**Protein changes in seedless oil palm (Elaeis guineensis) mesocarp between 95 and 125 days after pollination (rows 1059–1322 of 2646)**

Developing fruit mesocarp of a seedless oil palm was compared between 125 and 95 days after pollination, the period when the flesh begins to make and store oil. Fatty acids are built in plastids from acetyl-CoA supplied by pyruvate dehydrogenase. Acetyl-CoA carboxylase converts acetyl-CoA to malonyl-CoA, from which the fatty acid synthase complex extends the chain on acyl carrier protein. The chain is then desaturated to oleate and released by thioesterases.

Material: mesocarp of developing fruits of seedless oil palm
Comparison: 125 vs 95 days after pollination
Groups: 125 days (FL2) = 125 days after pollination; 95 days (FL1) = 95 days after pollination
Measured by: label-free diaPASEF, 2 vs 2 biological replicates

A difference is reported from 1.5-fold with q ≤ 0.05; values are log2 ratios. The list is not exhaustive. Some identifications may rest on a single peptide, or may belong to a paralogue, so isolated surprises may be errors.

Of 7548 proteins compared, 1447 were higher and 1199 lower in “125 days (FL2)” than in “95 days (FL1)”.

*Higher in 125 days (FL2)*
ncbi_105048926, XP_010926723.1 uridine kinase-like protein 1, chloroplastic | +1.2
ncbi_105034771, XP_010908347.2 cinnamoyl-CoA reductase 2 isoform X1 | +1.2
ncbi_105044377, XP_010920555.1 golgin candidate 5 isoform X1 | +1.2
ncbi_105040773, XP_010915763.1 ultraviolet-B receptor UVR8 isoform X1 | +1.2
ncbi_105045873, XP_010922601.1 ubiquitin-activating enzyme E1 1 isoform X1 | +1.2
ncbi_105033043, XP_010905991.1 uncharacterized protein LOC105033043 isoform X1 | +1.2
ncbi_105052009, XP_010930985.1 soluble inorganic pyrophosphatase isoform X1 | +1.2
ncbi_105036111, XP_010910154.1 ARF guanine-nucleotide exchange factor GNOM | +1.2
ncbi_105051860, XP_010930802.1 protein TPLATE isoform X1 | +1.2
ncbi_105045417, XP_010921988.1 beta-galactosidase 8 isoform X1 | +1.2
ncbi_105033638, XP_010906824.1 uncharacterized oxidoreductase At1g06690, chloroplastic | +1.2
ncbi_105034251, XP_010907624.1 coronatine-insensitive protein homolog 1b | +1.2
ncbi_105054575, XP_010934416.1 putative UDP-rhamnose:rhamnosyltransferase 1 | +1.2
ncbi_105035684, XP_010909633.1 uncharacterized protein LOC105035684 | +1.2
ncbi_105055389, XP_010935479.1 probable cytosolic oligopeptidase A | +1.2
ncbi_105041289, XP_010916494.1 GTPase activating protein 1 | +1.2
ncbi_105037215, XP_029118139.1 uncharacterized protein LOC105037215, partial | +1.2
ncbi_105048820, XP_010926579.1 29 kDa ribonucleoprotein A, chloroplastic | +1.2
ncbi_105045224, XP_010921726.1 acyl carrier protein 1, chloroplastic isoform X1 | +1.2
ncbi_105045344, XP_010921891.1 glucan endo-1,3-beta-glucosidase | +1.2
ncbi_105033668, XP_019702288.1 monosaccharide-sensing protein 2 isoform X1 | +1.2
ncbi_105039069, XP_010913355.1 protein PHOX1 | +1.2
ncbi_105053198, XP_010932581.1 prohibitin-3, mitochondrial | +1.2
ncbi_105060005, XP_010941853.1 probable N-acetyl-gamma-glutamyl-phosphate reductase, chloroplastic isoform X1 | +1.2
ncbi_105046031, XP_010922816.1 calcium-binding protein CML42 | +1.2
ncbi_105057014, XP_029124183.1 ABC transporter B family member 25 isoform X1 | +1.1
ncbi_105048052, XP_010925541.1 receptor-like protein kinase HSL1 | +1.1
ncbi_105033013, XP_010905937.1 uncharacterized protein LOC105033013 | +1.1
ncbi_105044276, XP_010920396.2 chorismate synthase 2, chloroplastic | +1.1
ncbi_105051152, XP_010929766.2 protein transport protein Sec24-like At4g32640 | +1.1
ncbi_105051719, XP_029122496.1 serine/arginine-rich splicing factor SR45 | +1.1
ncbi_105052847, XP_010932106.1 psbP domain-containing protein 3, chloroplastic isoform X1 | +1.1
ncbi_105041729, XP_010917039.1 60S ribosomal protein L7-2 | +1.1
ncbi_105051953, XP_010930908.1 nicotinate phosphoribosyltransferase 1 isoform X1 | +1.1
ncbi_105060872, XP_010943028.1 prostaglandin reductase-3 | +1.1
ncbi_105033498, XP_010906630.1 DEAD-box ATP-dependent RNA helicase 53 | +1.1
ncbi_105052726, XP_029122677.1 stem-specific protein TSJT1 isoform X1 | +1.1
ncbi_105053528, XP_010933041.1 jacalin-related lectin 19 | +1.1
ncbi_105053689, XP_010933246.1 SEC12-like protein 1 isoform X1 | +1.1
ncbi_105046013, XP_010922789.1 26S proteasome regulatory subunit 6B homolog | +1.1
ncbi_105034081, XP_010907405.1 UPF0051 protein in atpA 3'region | +1.1
ncbi_105060043, XP_010941928.1 protein DA1-related 1 isoform X1 | +1.1
ncbi_105058161, XP_010939297.1 glycine-rich RNA-binding protein GRP2A | +1.1
ncbi_105054765, XP_010934656.1 putative peroxisomal acyl-coenzyme A oxidase 1.2 | +1.1
ncbi_105042148, NP_001306837.1 agamous-like MADS-box protein AGL9 homolog | +1.1
ncbi_105035319, XP_010909152.1 coronatine-insensitive protein homolog 1a | +1.1
ncbi_105058121, XP_010939220.2 cytosolic sulfotransferase 8 | +1.1
ncbi_105044816, XP_010921140.1 protein ACTIVITY OF BC1 COMPLEX KINASE 3, chloroplastic | +1.1
ncbi_105057167, XP_010937960.1 sorting nexin 2B | +1.1
ncbi_105055136, XP_010935173.1 adenylate kinase isoenzyme 6 homolog | +1.1
ncbi_105036744, XP_010910782.1 protein BPS1, chloroplastic-like | +1.1
ncbi_105033832, XP_010907071.1 UDP-glucuronic acid decarboxylase 6 | +1.1
ncbi_105043516, XP_010919394.1 fructose-bisphosphate aldolase 1, chloroplastic | +1.1
ncbi_105041129, XP_010916257.1 fructose-bisphosphate aldolase 1, chloroplastic | +1.1
ncbi_105046355, XP_010923226.1 phosphoenolpyruvate/phosphate translocator 1, chloroplastic | +1.1
ncbi_105052580, XP_010931734.1 AMSH-like ubiquitin thioesterase 3 isoform X1 | +1.1
ncbi_105055595, XP_010935762.1 deoxyhypusine hydroxylase-B | +1.1
ncbi_105047830, XP_010925227.1 chaperone protein dnaJ 49 | +1.1
ncbi_105048207, XP_010925739.1 LOW QUALITY PROTEIN: DEAD-box ATP-dependent RNA helicase 31-like | +1.1
ncbi_105046761, XP_010923772.1 tubulin beta chain | +1.1
ncbi_105051919, XP_010930864.1 uncharacterized protein LOC105051919 | +1.1
ncbi_105035595, XP_010909497.1 mitochondrial carnitine/acylcarnitine carrier-like protein | +1.1
ncbi_105060459, XP_010942482.1 uncharacterized protein LOC105060459 | +1.1
ncbi_105051934, XP_010930884.1 long chain acyl-CoA synthetase 9, chloroplastic | +1.1
ncbi_105058794, XP_019710715.1 alpha-glucan water dikinase, chloroplastic isoform X1 | +1.1
ncbi_105046427, XP_010923309.1 costars family protein | +1.1
ncbi_105042247, XP_010917683.1 probable ubiquitin-conjugating enzyme E2 16 | +1.1
ncbi_105054207, XP_010933967.1 2-C-methyl-D-erythritol 2,4-cyclodiphosphate synthase, chloroplastic isoform X1 | +1.1
ncbi_105059489, XP_010941094.1 proteasome subunit beta type-4 isoform X1 | +1.1
ncbi_105052099, XP_010931105.1 geranylgeranyl transferase type-2 subunit beta 1 isoform X1 | +1.1
ncbi_105048159, XP_010925674.1 mannosyl-oligosaccharide 1,2-alpha-mannosidase MNS3 isoform X1 | +1.1
ncbi_105061572, XP_010943970.1 uncharacterized protein LOC105061572 | +1.1
ncbi_105047691, XP_010925036.1 conserved oligomeric Golgi complex subunit 8 | +1.1
ncbi_105049282, XP_019707469.1 L-arabinokinase isoform X1 | +1.1
ncbi_105047061, XP_019706671.1 uncharacterized protein LOC105047061 | +1.1
ncbi_105035271, XP_010909089.1 protein CLP1 homolog | +1.1
ncbi_105045739, XP_019706201.1 actin-101 isoform X1 | +1.1
ncbi_105045056, XP_010921517.1 acetate/butyrate--CoA ligase AAE7, peroxisomal | +1.1
ncbi_105050031, XP_010928184.2 aspartyl protease family protein At5g10770 | +1.1
ncbi_105040096, XP_010914777.1 suppressor of mec-8 and unc-52 protein homolog 1 | +1.1
ncbi_105056389, XP_010936870.1 anthranilate synthase beta subunit 2, chloroplastic | +1.1
ncbi_105037858, XP_010911776.2 ubiquitin-conjugating enzyme E2 variant 1C | +1.1
ncbi_105048984, XP_010926812.1 glucose-6-phosphate 1-dehydrogenase, chloroplastic isoform X1 | +1.1
ncbi_105043756, XP_019705665.1 monooxygenase 2 | +1.1
ncbi_105054619, XP_029123629.1 serine/threonine-protein phosphatase PP2A-2 catalytic subunit isoform X1 | +1.1
ncbi_105032180, XP_010904861.1 vesicle-associated protein 4-2 | +1.1
ncbi_105042511, XP_010918067.2 3-isopropylmalate dehydratase large subunit, chloroplastic-like | +1.1
ncbi_105040399, XP_010915206.1 (S)-coclaurine N-methyltransferase | +1.1
ncbi_105047578, XP_029121116.1 long chain acyl-CoA synthetase 4 isoform X1 | +1.1
ncbi_105042927, XP_029120446.1 pentatricopeptide repeat-containing protein At2g15690, mitochondrial | +1.1
ncbi_105054455, XP_010934263.1 exocyst complex component EXO84B | +1.1
ncbi_105058113, XP_010939216.1 alpha-1,4 glucan phosphorylase L isozyme, chloroplastic/amyloplastic isoform X1 | +1.1
ncbi_105038200, XP_010912227.1 peroxiredoxin-2E-1, chloroplastic | +1.1
ncbi_105049521, XP_010927486.1 LOW QUALITY PROTEIN: restin homolog | +1.1
ncbi_105051936, XP_010930888.1 uncharacterized protein LOC105051936 | +1.1
ncbi_105051565, XP_029122444.1 LOW QUALITY PROTEIN: CLP protease regulatory subunit CLPX1, mitochondrial | +1.1
ncbi_105041914, XP_010917284.1 transmembrane 9 superfamily member 2 | +1.1
ncbi_105048443, XP_010926048.1 uncharacterized protein LOC105048443 | +1.1
ncbi_105047852, XP_010925262.1 serine-threonine kinase receptor-associated protein | +1.1
ncbi_105039973, XP_010914623.1 probable pre-mRNA-splicing factor ATP-dependent RNA helicase DEAH2 | +1.1
ncbi_105047665, XP_010925000.3 LOW QUALITY PROTEIN: protein ROOT HAIR DEFECTIVE 3 | +1.1
ncbi_105042707, XP_010918304.1 small heat shock protein, chloroplastic | +1.1
ncbi_105060109, XP_010942023.1 succinate dehydrogenase [ubiquinone] flavoprotein subunit, mitochondrial | +1.1
ncbi_105038116, XP_010912112.1 protein farnesyltransferase/geranylgeranyltransferase type-1 subunit alpha | +1.1
ncbi_105048755, XP_010926497.1 LOW QUALITY PROTEIN: protein ASPARTIC PROTEASE IN GUARD CELL 1 | +1.1
ncbi_105054011, XP_010933682.1 nudC domain-containing protein 2 | +1.1
ncbi_105046001, XP_010922767.1 uncharacterized aarF domain-containing protein kinase At5g05200, chloroplastic | +1.1
ncbi_105032296, XP_029116808.1 protein YABBY 2 | +1.1
ncbi_105058841, XP_019710791.1 calmodulin isoform X1 | +1.1
ncbi_105049664, XP_029121821.1 oleoyl-acyl carrier protein thioesterase 1, chloroplastic isoform X1 | +1.1
ncbi_105054768, XP_010934660.1 protein EXORDIUM-like 3 | +1.1
ncbi_105052668, XP_010931871.1 cytochrome P450 71A9 | +1.1
ncbi_105048284, XP_010925859.1 peptide deformylase 1B, chloroplastic | +1.1
ncbi_105039871, XP_010914485.1 epoxide hydrolase A isoform X1 | +1.1
ncbi_105043694, XP_010919654.1 uncharacterized protein LOC105043694 | +1.1
ncbi_105055014, XP_010935002.1 uncharacterized protein LOC105055014 | +1.1
ncbi_105059936, XP_010941762.1 sucrose-phosphatase 2 | +1.0
ncbi_105054898, XP_010934830.1 luminal-binding protein 4 | +1.0
ncbi_105056313, XP_010936771.1 acetyl-CoA acetyltransferase, cytosolic 1 | +1.0
ncbi_105032615, XP_010905407.1 serine/threonine-protein phosphatase PP1 | +1.0
ncbi_109505478, XP_019703757.1 probable mannitol dehydrogenase | +1.0
ncbi_105055161, XP_010935207.1 enoyl-CoA hydratase 2, peroxisomal | +1.0
ncbi_105048915, XP_010926705.2 LOW QUALITY PROTEIN: sulfite oxidase | +1.0
ncbi_105043223, XP_019705293.2 uncharacterized protein LOC105043223 | +1.0
ncbi_105058177, XP_010939321.1 dual specificity protein kinase pyk3 isoform X1 | +1.0
ncbi_105060212, XP_010942123.1 protein transport protein SEC13 homolog B | +1.0
ncbi_105050547, XP_010928919.1 sedoheptulose-1,7-bisphosphatase, chloroplastic isoform X1 | +1.0
ncbi_105056662, XP_010937250.1 alanine aminotransferase 2 isoform X1 | +1.0
ncbi_105041072, XP_010916167.1 protein CASP | +1.0
ncbi_105034147, XP_010907496.1 nuclear pore complex protein NUP43 | +1.0
ncbi_105056913, XP_010937585.1 transcription factor PCL1-like | +1.0
ncbi_105054070, XP_010933768.1 electron transfer flavoprotein-ubiquinone oxidoreductase, mitochondrial isoform X1 | +1.0

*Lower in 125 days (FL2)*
ncbi_105042227, XP_010917649.1 mediator of RNA polymerase II transcription subunit 23 | -1.2
ncbi_105048549, XP_010926191.1 uncharacterized protein LOC105048549 | -1.2
ncbi_105057484, XP_010938410.1 uncharacterized protein LOC105057484 | -1.2
ncbi_105033473, XP_010906603.1 laccase-17 | -1.2
ncbi_105044080, XP_019705398.1 ferredoxin--NADP reductase, leaf isozyme, chloroplastic | -1.2
ncbi_105041699, XP_010916996.1 probable F-actin-capping protein subunit beta | -1.2
ncbi_105053817, XP_010933423.1 protein RDM16 isoform X1 | -1.2
ncbi_105053031, XP_010932333.1 probable pectinesterase/pectinesterase inhibitor 12 | -1.2
ncbi_105041834, XP_010917183.1 germin-like protein 8-14 | -1.2
ncbi_105048988, XP_010926819.1 50S ribosomal protein L27, chloroplastic | -1.2
ncbi_105049044, XP_010926882.1 probable aspartyl protease At4g16563 | -1.2
ncbi_105060016, XP_010941870.1 CCG-binding protein 1 | -1.2
ncbi_105059881, XP_010941677.1 nuclear transcription factor Y subunit C-4 | -1.2
ncbi_105059841, XP_029116285.1 serine/threonine-protein phosphatase BSL3 isoform X1 | -1.2
ncbi_105058006, XP_010939060.1 probable WRKY transcription factor 3 | -1.2
ncbi_105033345, XP_010906407.1 probable carboxylesterase 17 | -1.2
ncbi_105032064, XP_010904708.1 uncharacterized protein LOC105032064 | -1.2
ncbi_105037643, XP_010911586.1 pectin acetylesterase 8 | -1.2
ncbi_105038680, XP_010912859.1 glucose-6-phosphate 1-dehydrogenase, cytoplasmic isoform isoform X1 | -1.2
ncbi_105040932, XP_010915993.1 RNA-binding KH domain-containing protein RCF3 | -1.2
ncbi_105041013, XP_010916097.1 chlorophyll a-b binding protein of LHCII type 1 | -1.2
ncbi_105041273, XP_010916468.1 leucine-rich repeat extensin-like protein 2 | -1.2
ncbi_105056558, XP_010937080.1 HVA22-like protein a | -1.2
ncbi_105052493, XP_010931624.2 dephospho-CoA kinase isoform X1 | -1.2
ncbi_105059867, XP_010941651.1 glycine cleavage system H protein 2, mitochondrial | -1.2
ncbi_105041902, XP_010917271.1 glutamate decarboxylase | -1.2
ncbi_105039783, XP_010914351.1 probable LRR receptor-like serine/threonine-protein kinase RKF3 | -1.2
ncbi_12079424, YP_006073141.1 ribosomal protein L14 | -1.2
ncbi_109506262, XP_019708333.1 uncharacterized protein LOC109506262 | -1.2
ncbi_105033414, XP_010906509.1 photosystem II 10 kDa polypeptide, chloroplastic | -1.2
ncbi_105056952, XP_010937642.1 60S ribosomal protein L36-3 | -1.2
ncbi_105059791, XP_019711187.1 zinc finger CCCH domain-containing protein 45 isoform X1 | -1.2
ncbi_105056064, XP_010936430.1 uncharacterized protein LOC105056064 | -1.2
ncbi_105058906, XP_010940278.1 protein DJ-1 homolog D | -1.2
ncbi_105044078, XP_010920177.1 glycine-rich protein 2 | -1.2
ncbi_105056044, XP_010936406.1 protein PYRICULARIA ORYZAE RESISTANCE 21 | -1.2
ncbi_105042436, XP_010917954.1 methyl-CpG-binding domain-containing protein 11 | -1.2
ncbi_105042975, XP_010918668.1 heavy metal-associated isoprenylated plant protein 3 isoform X1 | -1.2
ncbi_109505632, XP_019704716.1 non-specific lipid-transfer protein 2 | -1.2
ncbi_105038640, XP_010912810.1 extracellular ribonuclease LE | -1.2
ncbi_105059448, XP_010941043.1 40S ribosomal protein S20-2 | -1.2
ncbi_105058547, XP_019710784.1 soluble starch synthase 2-2, chloroplastic/amyloplastic isoform X1 | -1.2
ncbi_105047039, XP_010924125.1 DNA-binding protein DDB_G0278111 | -1.2
ncbi_105033576, XP_010906738.1 zinc finger CCCH domain-containing protein 55 isoform X1 | -1.2
ncbi_105049681, XP_010927719.1 60S ribosomal protein L17 | -1.2
ncbi_105035163, XP_010908912.1 fasciclin-like arabinogalactan protein 17 | -1.2
ncbi_105040611, XP_010915508.1 probable serine/threonine-protein kinase SIS8 | -1.2
ncbi_105041640, XP_029119355.1 probable glucan 1,3-beta-glucosidase A | -1.1
ncbi_105058027, XP_010939095.1 uncharacterized protein LOC105058027 | -1.1
ncbi_105036746, XP_029118088.1 serine/threonine protein phosphatase 2A 59 kDa regulatory subunit B' gamma isoform | -1.1
ncbi_105033071, XP_029117044.1 protein IQ-DOMAIN 1 isoform X1 | -1.1
ncbi_105058742, XP_010940067.1 monodehydroascorbate reductase 2, peroxisomal | -1.1
ncbi_105059409, XP_010940992.1 60S ribosomal protein L8 | -1.1
ncbi_105037855, XP_010911772.1 glutathione S-transferase U17 | -1.1
ncbi_105047287, XP_010924450.1 glucan endo-1,3-beta-glucosidase 13 | -1.1
ncbi_105046445, XP_010923336.1 uncharacterized protein LOC105046445 | -1.1
ncbi_105045729, XP_010922404.1 uncharacterized protein LOC105045729 | -1.1
ncbi_105041751, XP_010917068.2 expansin-A10-like isoform X1 | -1.1
ncbi_105045683, XP_010922348.1 60S ribosomal protein L36-3 | -1.1
ncbi_105043151, XP_010918885.2 60S ribosomal protein L18a | -1.1
ncbi_105040673, XP_019704574.1 protein trichome birefringence-like 42 isoform X1 | -1.1
ncbi_105032523, XP_010905285.1 peroxidase 35 | -1.1
ncbi_105060177, XP_010942087.1 cytochrome c oxidase copper chaperone 1 | -1.1
ncbi_105047125, XP_029120969.1 proline-, glutamic acid- and leucine-rich protein 1 | -1.1
ncbi_105054274, XP_010934068.1 probable non-specific lipid-transfer protein AKCS9 | -1.1
ncbi_105057219, XP_010938033.1 eukaryotic translation initiation factor 2 subunit beta | -1.1
ncbi_105041057, XP_029119635.1 microsomal glutathione S-transferase 3 isoform X1 | -1.1
ncbi_105039513, XP_010913985.1 putative 4-hydroxy-4-methyl-2-oxoglutarate aldolase 3 | -1.1
ncbi_105032092, XP_010904747.1 60S ribosomal protein L30 | -1.1
ncbi_105051005, XP_010929557.1 L-ascorbate oxidase homolog | -1.1
ncbi_105054203, XP_010933963.1 60S ribosomal protein L15 | -1.1
ncbi_105054786, XP_010934679.1 ATP-dependent DNA helicase 2 subunit KU80 isoform X1 | -1.1
ncbi_105048523, XP_010926148.1 uncharacterized protein LOC105048523 | -1.1
ncbi_105050979, XP_010929515.1 histone H2A.1 | -1.1
ncbi_105047370, XP_010924586.1 TOM1-like protein 9 | -1.1
ncbi_105043305, XP_010919104.1 receptor-like protein kinase HERK 1 | -1.1
ncbi_105048763, XP_010926512.1 uncharacterized protein LOC105048763 isoform X1 | -1.1
ncbi_105058318, XP_010939496.1 uncharacterized protein LOC105058318 | -1.1
ncbi_105050003, XP_010928142.1 putative BPI/LBP family protein At1g04970 | -1.1
ncbi_105046456, XP_010923356.1 probable homogentisate phytyltransferase 2, chloroplastic | -1.1
ncbi_105056151, XP_010936551.1 mannose-1-phosphate guanyltransferase alpha | -1.1
ncbi_105041847, XP_019704871.1 splicing factor 3B subunit 1 | -1.1
ncbi_105056384, XP_010936863.1 purple acid phosphatase 3 | -1.1
ncbi_105055254, XP_010935327.1 11S globulin seed storage protein 2 | -1.1
ncbi_105032057, XP_010904700.1 SNF1-related protein kinase regulatory subunit beta-1 isoform X1 | -1.1
ncbi_105050267, XP_010928523.1 gallate 1-beta-glucosyltransferase | -1.1
ncbi_105048302, XP_029121360.1 serine/arginine repetitive matrix protein 1 isoform X1 | -1.1
ncbi_105047617, XP_010924916.1 RNA polymerase II transcriptional coactivator KELP | -1.1
ncbi_105043784, XP_029120001.1 mediator of RNA polymerase II transcription subunit 31 isoform X1 | -1.1
ncbi_105033880, XP_010907148.1 copper transport protein ATX1 isoform X1 | -1.1
ncbi_105056475, XP_010936991.1 uncharacterized protein LOC105056475 | -1.1
ncbi_105032121, XP_010904780.1 uncharacterized GPI-anchored protein At4g28100 | -1.1
ncbi_105042017, XP_010917421.1 17.4 kDa class III heat shock protein | -1.1
ncbi_105057698, XP_010938694.1 superoxide dismutase | -1.1
ncbi_105048839, XP_010926612.1 mRNA-capping enzyme isoform X1 | -1.1
ncbi_105054124, XP_029123070.1 shaggy-related protein kinase epsilon isoform X1 | -1.1
ncbi_105033023, XP_010905956.1 ATP synthase subunit delta, chloroplastic | -1.1
ncbi_105038003, XP_010911966.1 transcription factor VIP1 | -1.1
ncbi_105052073, XP_010931078.1 NDR1/HIN1-like protein 1 | -1.1
ncbi_105034815, XP_010908414.1 monocopper oxidase-like protein SKU5 | -1.1
ncbi_105034292, XP_010907721.3 uncharacterized protein LOC105034292 isoform X1 | -1.1
ncbi_105054412, XP_029123193.1 peptidyl-prolyl cis-trans isomerase Pin1 isoform X1 | -1.1
ncbi_105046308, XP_010923171.1 laccase-24 | -1.1
ncbi_105033932, XP_010907219.1 putative uncharacterized protein YDL057W | -1.1
ncbi_105048945, XP_019707542.1 LOW QUALITY PROTEIN: CWF19-like protein 2 | -1.1
ncbi_105036084, XP_010910126.1 cysteine-rich receptor-like protein kinase 6 | -1.1
ncbi_105047157, XP_010924265.1 50S ribosomal protein L12, chloroplastic-like | -1.1
ncbi_105040716, XP_010915675.1 rhodanese-like domain-containing protein 4, chloroplastic | -1.1
ncbi_109505094, XP_019702611.1 mitochondrial import receptor subunit TOM6 homolog | -1.1
ncbi_105034396, XP_010907841.1 protein MODIFIER OF SNC1 11 | -1.1
ncbi_105036313, XP_019703151.1 small EDRK-rich factor 2 | -1.1
ncbi_105058494, XP_010939747.1 peptidyl-prolyl cis-trans isomerase FKBP12 isoform X2 | -1.1
ncbi_105053515, XP_010933011.1 SAP-like protein BP-73 isoform X1 | -1.1
ncbi_105057453, XP_010938368.1 LOW QUALITY PROTEIN: sucrose synthase 4 | -1.1
ncbi_105051526, XP_010930317.1 6,7-dimethyl-8-ribityllumazine synthase, chloroplastic | -1.1
ncbi_105049182, XP_010927051.1 glutaredoxin-C8 | -1.1
ncbi_105045684, XP_010922351.1 KIN17-like protein | -1.1
ncbi_105049709, XP_010927748.1 DNA polymerase epsilon subunit 3 | -1.1
ncbi_105051961, XP_010930924.1 uncharacterized protein LOC105051961 | -1.1
ncbi_105051946, XP_010930902.1 protein RALF-like 34 | -1.1
ncbi_105042312, XP_010917767.1 BURP domain-containing protein 6 | -1.1
ncbi_105040281, XP_010915042.1 nuclear pore complex protein NUP50A | -1.1
ncbi_105058258, XP_010939442.1 probable protein phosphatase 2C 12 | -1.1
ncbi_105053923, XP_010933564.1 expansin-like B1 | -1.1
ncbi_105052717, XP_010931941.1 sm-like protein LSM2 | -1.1
ncbi_105047636, XP_010924948.1 vesicle transport v-SNARE 13 isoform X1 | -1.1
ncbi_105041074, XP_010916169.1 50S ribosomal protein L15, chloroplastic | -1.1
ncbi_105038721, XP_019703493.1 protein transport protein Sec61 subunit alpha | -1.1
ncbi_105051939, XP_010930891.1 ubiquitin-fold modifier 1 | -1.1
ncbi_105058747, XP_010940076.1 chromatin modification-related protein MEAF6 | -1.1
ncbi_105039793, XP_010914368.1 histone H2AX | -1.1
ncbi_105040013, XP_010914686.1 molybdopterin synthase sulfur carrier subunit | -1.1